**Gallus gallus NP_001264657.1 large ribosomal subunit protein uL2**

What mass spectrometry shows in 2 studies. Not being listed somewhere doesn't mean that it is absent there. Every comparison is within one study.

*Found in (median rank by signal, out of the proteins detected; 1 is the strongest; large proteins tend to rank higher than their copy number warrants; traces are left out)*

• upper beak epithelium  no. 86 of 1500 (1 study)
• DF-1 cells  no. 120 of 2800 (1 study)
• DF-1 cells (Gallus gallus with Infectious bursal disease virus)  no. 130 of 2900 (1 study)
• egg tooth  no. 92 of 1400 (1 study)